== DHRS4, Dehydrogenase/reductase SDR family member 4, Sus scrofa ==

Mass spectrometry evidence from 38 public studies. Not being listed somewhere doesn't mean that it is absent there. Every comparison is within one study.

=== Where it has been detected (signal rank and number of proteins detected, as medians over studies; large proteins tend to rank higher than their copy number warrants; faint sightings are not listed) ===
  left ventricle; #79 of 5000 (1 study)
  heart left ventricle; #86 of 2400 (2 studies, 42 to 130)
  right ventricle; #140 of 5000 (1 study)
  liver; #200 of 3700 (2 studies, 81 to 320)
  liver; #150 of 1500 (1 study)
  right atrium; #290 of 5200 (1 study)
  left atrium; #310 of 5200 (1 study)
  heart; #160 of 1400 (1 study)
  heart; #340 of 1700 (3 studies, 140 to 560)
  kidney; #540 of 3300 (1 study)
  longissimus dorsi muscle; #700 of 5100 (1 study)
  pancreas; #1000 of 6500 (2 studies, 980 to 1100)
  bladder urothelium; #290 of 490 (1 study)
  sperm; #560 of 1700 (1 study)
  stomach pylorus; #750 of 3000 (1 study)
  stomach fundus; #740 of 2400 (1 study)
  endometrium; #1100 of 5100 (1 study)
  sperm; #620 of 1500 (2 studies, 610 to 620)
  peripheral blood mononuclear cells; #960 of 2800 (1 study)
  skeletal muscle (upper arm); #760 of 1600 (1 study)
  cecum; #1100 of 3500 (1 study)
  glomerulus; #740 of 1400 (1 study)
  ileum; #1200 of 3300 (1 study)
  skeletal muscle; #950 of 2100 (3 studies, 660 to 1100)
  breast; #980 of 2200 (1 study)
  jejunum; #1200 of 3500 (1 study)
  duodenum; #1400 of 3500 (1 study)
  airway leukocytes; #1200 of 2400 (1 study)
  lung; #1600 of 4600 (1 study)
  skeletal muscle (thigh); #1000 of 1700 (1 study)
  anterior pituitary cells; #2100 of 6400 (1 study)
  cerebral cortex; #1800 of 4600 (1 study)
  lung lower lobe; #1500 of 3200 (1 study)
  proximal colon; #1600 of 3500 (1 study)
  oocytes; #1200 of 1700 (1 study)
  lung; #1800 of 4200 (2 studies, 1400 to 2300)
  lung upper lobe; #1500 of 2900 (1 study)
  muscle satellite cells; #1500 of 2700 (1 study)
  pancreatic ductal organoids; #2600 of 8300 (1 study)
  adenohypophysis; #1500 of 2600 (1 study)
  granulosa cells; #1800 of 3700 (2 studies, 1200 to 2500)
  caudate nucleus; #2200 of 5100 (1 study)
  distal colon; #2200 of 3200 (1 study)

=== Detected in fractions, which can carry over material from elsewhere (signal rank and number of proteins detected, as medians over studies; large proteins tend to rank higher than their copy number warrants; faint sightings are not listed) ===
  liver, microsomes; #190 of 1800 (1 study)
  liver, microsomes; #300 of 1600 (1 study)

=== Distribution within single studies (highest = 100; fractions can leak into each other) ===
  left ventricle 100, right ventricle 65, right atrium 26, left atrium 23

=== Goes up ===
  satellite cells isolated from skeletal muscle of 3-day-old pigs and expanded in culture; differentiated vs proliferating, DMD: 2.8-fold (n=4)

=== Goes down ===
  jejunum of 7-day-old piglets; PEDV infection vs uninfected control: quantified only in Control (n=7)
  longissimus dorsi muscle of large-body Lijiang pigs; 6 months vs 0 months old, large-body Lijiang pigs: 1.7-fold (n=3)
  longissimus dorsi muscle of small-body Lijiang pigs; 6 months vs 0 months old, small-body Lijiang pigs: 2.1-fold (n=3)
  skeletal muscle (tibialis cranialis) of 3.5-month-old pigs; Duchenne muscular dystrophy model (DMD exon 52 deletion) vs wild type: 1.9-fold (n=3)

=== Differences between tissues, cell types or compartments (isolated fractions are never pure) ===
  heart tissue biopsies of pigs; left atrium vs left ventricle: 4.3-fold lower (n=3)
  heart tissue biopsies of pigs; right atrium vs right ventricle: 2.4-fold lower (n=3)